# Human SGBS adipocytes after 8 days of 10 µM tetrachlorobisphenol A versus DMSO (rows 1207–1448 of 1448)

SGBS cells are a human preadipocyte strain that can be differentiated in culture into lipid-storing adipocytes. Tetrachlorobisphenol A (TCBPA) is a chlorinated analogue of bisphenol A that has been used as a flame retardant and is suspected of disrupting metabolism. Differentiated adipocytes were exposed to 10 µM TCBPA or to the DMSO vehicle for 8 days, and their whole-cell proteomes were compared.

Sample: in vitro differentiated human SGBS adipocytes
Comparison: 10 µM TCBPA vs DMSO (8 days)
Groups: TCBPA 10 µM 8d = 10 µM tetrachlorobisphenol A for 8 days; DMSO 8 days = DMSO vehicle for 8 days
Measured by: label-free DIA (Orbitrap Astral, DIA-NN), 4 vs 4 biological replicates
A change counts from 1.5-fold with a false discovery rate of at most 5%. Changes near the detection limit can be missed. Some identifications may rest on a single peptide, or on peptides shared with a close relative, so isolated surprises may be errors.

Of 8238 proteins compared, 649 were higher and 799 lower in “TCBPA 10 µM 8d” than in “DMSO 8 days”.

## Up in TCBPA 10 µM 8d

| symbol | protein id | fold change | same direction in |
| --- | --- | --- | --- |
| PNP | P00491 | 1.5x | 4/4 |
| TXNRD1 | Q16881 | 1.5x | 4/4 |
| PRPF38A | Q8NAV1 | 1.5x | 4/4 |
| FBXO42 | Q6P3S6 | 1.5x | 4/4 |
| IFIT3 | O14879 | 1.5x | 4/4 |
| FABP3 | P05413 | 1.5x | 4/4 |
| OARD1 | Q9Y530 | 1.5x | 4/4 |
| DOCK11 | Q5JSL3 | 1.5x | 4/4 |
| DLGAP4 | Q9Y2H0 | 1.5x | 4/4 |
| KBTBD2 | Q8IY47 | 1.5x | 4/4 |
| RNF187 | Q5TA31 | 1.5x | 4/4 |
| RAP2B | P61225 | 1.5x | 4/4 |
| PSME1 | Q06323 | 1.5x | 4/4 |
| UFL1 | O94874 | 1.5x | 4/4 |
| PDE1B | Q01064 | 1.5x | 4/4 |
| CD99 | P14209 | 1.5x | 4/4 |
| PCBD1 | P61457 | 1.5x | 4/4 |
| C9orf78 | Q9NZ63 | 1.5x | 4/4 |
| RNF149 | Q8NC42 | 1.5x | 4/4 |
| HSPA9 | P38646 | 1.5x | 4/4 |
| TPRN | Q4KMQ1 | 1.5x | 4/4 |
| CA5B | Q9Y2D0 | 1.5x | 4/4 |
| PEMT | Q9UBM1 | 1.5x | 4/4 |
| DPM1 | O60762 | 1.5x | 4/4 |
| OAS3 | Q9Y6K5 | 1.5x | 4/4 |
| CTSL | P07711 | 1.5x | 4/4 |
| AKT3 | Q9Y243 | 1.5x | 4/4 |
| NFATC4 | Q14934 | 1.5x | 4/4 |
| SLC16A1 | P53985 | 1.5x | 4/4 |
| CDAN1 | Q8IWY9 | 1.5x | 4/4 |
| MADD | Q8WXG6 | 1.5x | 4/4 |
| GYS1 | P13807 | 1.5x | 4/4 |
| NT5DC2 | Q9H857 | 1.5x | 4/4 |
| PLCL2 | Q9UPR0 | 1.5x | 4/4 |
| PUS1 | Q9Y606 | 1.5x | 4/4 |
| FBN1 | P35555 | 1.5x | 4/4 |
| NADK2 | Q4G0N4 | 1.5x | 4/4 |
| PDCD2 | Q16342 | 1.5x | 4/4 |
| ORMDL3 | Q8N138 | 1.5x | 4/4 |
| TAX1BP1 | Q86VP1 | 1.5x | 4/4 |
| HTRA3 | P83110 | 1.5x | 4/4 |
| UBE2J1 | Q9Y385 | 1.5x | 4/4 |
| STX8 | Q9UNK0 | 1.5x | 4/4 |
| KRT19 | P08727 | 1.5x | 4/4 |
| BRIX1 | Q8TDN6 | 1.5x | 4/4 |
| FBXO30 | Q8TB52 | 1.5x | 4/4 |
| COG7 | P83436 | 1.5x | 4/4 |
| KLHDC4 | Q8TBB5 | 1.5x | 4/4 |
| LIPE | Q05469 | 1.5x | 4/4 |
| LRRN4CL | Q8ND94 | 1.5x | 4/4 |
| TRIM16 | O95361 | 1.5x | 4/4 |
| AAK1 | Q2M2I8 | 1.5x | 4/4 |
| SLC49A4 | Q96SL1 | 1.5x | 4/4 |
| WDSUB1 | Q8N9V3 | 1.5x | 4/4 |
| ULK1 | O75385 | 1.5x | 4/4 |
| RRAGC | Q9HB90 | 1.5x | 4/4 |
| PPP3CC | P48454 | 1.5x | 4/4 |
| LAMP1 | P11279 | 1.5x | 4/4 |

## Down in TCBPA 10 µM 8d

| symbol | accession | fold change | same direction in |
| --- | --- | --- | --- |
| PYGL | P06737 | 1.6x | 4/4 |
| EEF1AKMT4 | P0DPD7 | 1.6x | 4/4 |
| CAPG | P40121 | 1.6x | 4/4 |
| SLC25A38 | Q96DW6 | 1.6x | 3/3 |
| GSK3B | P49841 | 1.6x | 4/4 |
| COL6A1 | P12109 | 1.6x | 4/4 |
| BACE1 | P56817 | 1.6x | 4/4 |
| EI24 | O14681 | 1.6x | 4/4 |
| CD68 | P34810 | 1.6x | 4/4 |
| TGM2 | P21980 | 1.6x | 4/4 |
| POMK | Q9H5K3 | 1.6x | 4/4 |
| DOP1B | Q9Y3R5 | 1.6x | 4/4 |
| CHCHD2 | Q9Y6H1 | 1.6x | 4/4 |
| PLCG2 | P16885 | 1.6x | 4/4 |
| BAG3 | O95817 | 1.6x | 4/4 |
| FAT1 | Q14517 | 1.6x | 4/4 |
| LRP1B | Q9NZR2 | 1.6x | 4/4 |
| HSP90AB2P | Q58FF8 | 1.6x | 3/3 |
| CFD | P00746 | 1.6x | 4/4 |
| SNUPN | O95149 | 1.6x | 4/4 |
| PGAM2 | P15259 | 1.6x | 4/4 |
| SCAF11 | Q99590 | 1.6x | 4/4 |
| DAPK3 | O43293 | 1.6x | 4/4 |
| ERP44 | Q9BS26 | 1.6x | 4/4 |
| AKR1C1 | Q04828 | 1.6x | 4/4 |
| NR1H3 | Q13133 | 1.6x | 4/4 |
| ITPA | Q9BY32 | 1.6x | 4/4 |
| PLCG1 | P19174 | 1.6x | 4/4 |
| ATG2B | Q96BY7 | 1.6x | 4/4 |
| OCRL | Q01968 | 1.6x | 4/4 |
| GSTT1 | P30711 | 1.6x | 4/4 |
| BRI3BP | Q8WY22 | 1.6x | 4/4 |
| MAP7 | Q14244 | 1.6x | 4/4 |
| LRRC8A | Q8IWT6 | 1.6x | 4/4 |
| TMCC1 | O94876 | 1.6x | 4/4 |
| FMO4 | P31512 | 1.6x | 4/4 |
| PPP1R13L | Q8WUF5 | 1.6x | 4/4 |
| SLC16A3 | O15427 | 1.6x | 4/4 |
| MRM2 | Q9UI43 | 1.6x | 4/4 |
| TIMP4 | Q99727 | 1.6x | 4/4 |
| NHERF1 | O14745 | 1.6x | 4/4 |
| NHSL3 | Q9P206 | 1.6x | 4/4 |
| CAVIN2 | O95810 | 1.6x | 4/4 |
| GRAMD4 | Q6IC98 | 1.6x | 4/4 |
| COL5A1 | P20908 | 1.6x | 4/4 |
| UBAP2 | Q5T6F2 | 1.6x | 4/4 |
| PLA2G2A | P14555 | 1.6x | 4/4 |
| CLPTM1L | Q96KA5 | 1.6x | 4/4 |
| MEGF8 | Q7Z7M0 | 1.6x | 4/4 |
| PTDSS2 | Q9BVG9 | 1.6x | 4/4 |
| SLC20A2 | Q08357 | 1.6x | 4/4 |
| RUSF1 | Q96GQ5 | 1.6x | 4/4 |
| NAPEPLD | Q6IQ20 | 1.6x | 4/4 |
| TCTN3 | Q6NUS6 | 1.6x | 4/4 |
| ALDOA | P04075 | 1.6x | 4/4 |
| PPP6R2 | O75170 | 1.6x | 4/4 |
| COL1A1 | P02452 | 1.6x | 4/4 |
| LARP4 | Q71RC2 | 1.6x | 4/4 |
| TIMM17A | Q99595 | 1.6x | 4/4 |
| BCKDK | O14874 | 1.6x | 4/4 |
| UBTD1 | Q9HAC8 | 1.6x | 4/4 |
| MTERF2 | Q49AM1 | 1.6x | 4/4 |
| PC | P11498 | 1.6x | 4/4 |
| MPI | P34949 | 1.6x | 4/4 |
| ECSIT | Q9BQ95 | 1.6x | 4/4 |
| PHKA2 | P46019 | 1.6x | 4/4 |
| KPNA3 | O00505 | 1.6x | 4/4 |
| MALSU1 | Q96EH3 | 1.6x | 4/4 |
| FHOD1 | Q9Y613 | 1.6x | 4/4 |
| ARMC6 | Q6NXE6 | 1.6x | 4/4 |
| PIGH | Q14442 | 1.6x | 4/4 |
| GLA | P06280 | 1.6x | 4/4 |
| PRKACA | P17612 | 1.6x | 4/4 |
| CDC42EP4 | Q9H3Q1 | 1.6x | 4/4 |
| CCDC88A | Q3V6T2 | 1.6x | 4/4 |
| ZC3HAV1 | Q7Z2W4 | 1.6x | 4/4 |
| APOBEC3C | Q9NRW3 | 1.6x | 4/4 |
| LUZP1 | Q86V48 | 1.6x | 4/4 |
| MED24 | O75448 | 1.6x | 4/4 |
| PPP2CA | P67775 | 1.6x | 4/4 |
| CARD6 | Q9BX69 | 1.6x | 4/4 |
| RGN | Q15493 | 1.6x | 4/4 |
| SLC20A1 | Q8WUM9 | 1.6x | 4/4 |
| UAP1 | Q16222 | 1.6x | 4/4 |
| KIF1C | O43896 | 1.6x | 4/4 |
| VSIG10L | Q86VR7 | 1.6x | 3/3 |
| SLC12A4 | Q9UP95 | 1.6x | 4/4 |
| NRP2 | O60462 | 1.6x | 4/4 |
| ATRX | P46100 | 1.6x | 4/4 |
| TMEM101 | Q96IK0 | 1.6x | 4/4 |
| ZDHHC4 | Q9NPG8 | 1.6x | 4/4 |
| KAT8 | Q9H7Z6 | 1.6x | 4/4 |
| VKORC1 | Q9BQB6 | 1.6x | 4/4 |
| ATF2 | P15336 | 1.6x | 4/4 |
| SCAI | Q8N9R8 | 1.6x | 4/4 |
| PTCD2 | Q8WV60 | 1.6x | 4/4 |
| SMG5 | Q9UPR3 | 1.6x | 4/4 |
| CSTF2T | Q9H0L4 | 1.5x | 4/4 |
| SPON2 | Q9BUD6 | 1.5x | 4/4 |
| TTC38 | Q5R3I4 | 1.5x | 4/4 |
| OXA1L | Q15070 | 1.5x | 4/4 |
| OLFML3 | Q9NRN5 | 1.5x | 4/4 |
| TEP1 | Q99973 | 1.5x | 4/4 |
| STARD13 | Q9Y3M8 | 1.5x | 4/4 |
| DYNLT3 | P51808 | 1.5x | 4/4 |
| GLYCTK | Q8IVS8 | 1.5x | 4/4 |
| ABHD5 | Q8WTS1 | 1.5x | 4/4 |
| TGFB1I1 | O43294 | 1.5x | 4/4 |
| SLC7A6 | Q92536 | 1.5x | 4/4 |
| CD9 | P21926 | 1.5x | 4/4 |
| SH2B1 | Q9NRF2 | 1.5x | 4/4 |
| BTD | P43251 | 1.5x | 4/4 |
| COQ10A | Q96MF6 | 1.5x | 4/4 |
| BFAR | Q9NZS9 | 1.5x | 4/4 |
| TRIM65 | Q6PJ69 | 1.5x | 4/4 |
| FAM118B | Q9BPY3 | 1.5x | 4/4 |
| KLHL25 | Q9H0H3 | 1.5x | 4/4 |
| NKIRAS1 | Q9NYS0 | 1.5x | 4/4 |
| HMBOX1 | Q6NT76 | 1.5x | 4/4 |
| COL16A1 | Q07092 | 1.5x | 4/4 |
| MVD | P53602 | 1.5x | 4/4 |
| ADI1 | Q9BV57 | 1.5x | 4/4 |
| VMA12 | Q8N511 | 1.5x | 4/4 |
| BSG | P35613 | 1.5x | 4/4 |
| CES1 | P23141 | 1.5x | 4/4 |
| PHETA1 | Q8N4B1 | 1.5x | 4/4 |
| CAV1 | Q03135 | 1.5x | 4/4 |
| FAM234A | Q9H0X4 | 1.5x | 4/4 |
| LAMB2 | P55268 | 1.5x | 4/4 |
| MAP3K20 | Q9NYL2 | 1.5x | 4/4 |
| PLAAT3 | P53816 | 1.5x | 4/4 |
| PITPNM1 | O00562 | 1.5x | 4/4 |
| CERS2 | Q96G23 | 1.5x | 4/4 |
| RET | P07949 | 1.5x | 4/4 |
| PHLDB2 | Q86SQ0 | 1.5x | 4/4 |
| GNG2 | P59768 | 1.5x | 4/4 |
| MYL9 | P24844 | 1.5x | 4/4 |
| COX7A2L | O14548 | 1.5x | 4/4 |
| SLC39A6 | Q13433 | 1.5x | 4/4 |
| ATG4A | Q8WYN0 | 1.5x | 4/4 |
| WDTC1 | Q8N5D0 | 1.5x | 4/4 |
| PCNP | Q8WW12 | 1.5x | 4/4 |
| PI4KB | Q9UBF8 | 1.5x | 4/4 |
| ACOX1 | Q15067 | 1.5x | 4/4 |
| ACACB | O00763 | 1.5x | 4/4 |
| RPAP1 | Q9BWH6 | 1.5x | 4/4 |
| CEMIP | Q8WUJ3 | 1.5x | 4/4 |
| ALG12 | Q9BV10 | 1.5x | 4/4 |
| ACAP2 | Q15057 | 1.5x | 4/4 |
| ANTXR1 | Q9H6X2 | 1.5x | 4/4 |
| TCEAL4 | Q96EI5 | 1.5x | 4/4 |
| MAN2B1 | O00754 | 1.5x | 4/4 |
| CPD | O75976 | 1.5x | 4/4 |
| DGAT1 | O75907 | 1.5x | 4/4 |
| PRKAB1 | Q9Y478 | 1.5x | 4/4 |
| AKAP8 | O43823 | 1.5x | 4/4 |
| TCF25 | Q9BQ70 | 1.5x | 4/4 |
| MEMO1 | Q9Y316 | 1.5x | 4/4 |
| FBXO3 | Q9UK99 | 1.5x | 4/4 |
| ATR | Q13535 | 1.5x | 4/4 |
| UROD | P06132 | 1.5x | 4/4 |
| TRIM68 | Q6AZZ1 | 1.5x | 4/4 |
| LAMA2 | P24043 | 1.5x | 4/4 |
| EPM2AIP1 | Q7L775 | 1.5x | 4/4 |
| IRGQ | Q8WZA9 | 1.5x | 4/4 |
| CD302 | Q8IX05 | 1.5x | 4/4 |
| FOXO3 | O43524 | 1.5x | 4/4 |
| ALAS1 | P13196 | 1.5x | 4/4 |
| MFSD11 | O43934 | 1.5x | 4/4 |
| IGFBP5 | P24593 | 1.5x | 4/4 |
| LGALS3 | P17931 | 1.5x | 4/4 |
| WBP2 | Q969T9 | 1.5x | 4/4 |
| SCAP | Q12770 | 1.5x | 4/4 |
| SMYD2 | Q9NRG4 | 1.5x | 4/4 |
| SYNPO2 | Q9UMS6 | 1.5x | 4/4 |
| ATP1B3 | P54709 | 1.5x | 4/4 |
| AKR1C3 | P42330 | 1.5x | 4/4 |
| PPP4R2 | Q9NY27 | 1.5x | 4/4 |
| PALS1 | Q8N3R9 | 1.5x | 4/4 |
| SYNGR1 | O43759 | 1.5x | 4/4 |
| RWDD2B | P57060 | 1.5x | 4/4 |
| CCDC28A | Q8IWP9 | 1.5x | 4/4 |
| METTL13 | Q8N6R0 | 1.5x | 4/4 |
| MRC2 | Q9UBG0 | 1.5x | 4/4 |